# MAPKAPK3, mitogen-activated protein kinase-activated protein kinase 3 in Equus caballus

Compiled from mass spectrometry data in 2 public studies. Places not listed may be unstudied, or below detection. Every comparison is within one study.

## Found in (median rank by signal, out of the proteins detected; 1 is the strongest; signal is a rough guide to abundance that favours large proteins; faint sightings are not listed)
left ventricle | no. 1700 of 3600 (2 studies, 1200 to 2200)
left atrium | no. 2000 of 3800 (2 studies, 1500 to 2400)
right ventricle | no. 2400 of 4600 (1 study)
right atrium | no. 2200 of 3900 (2 studies, 1700 to 2800)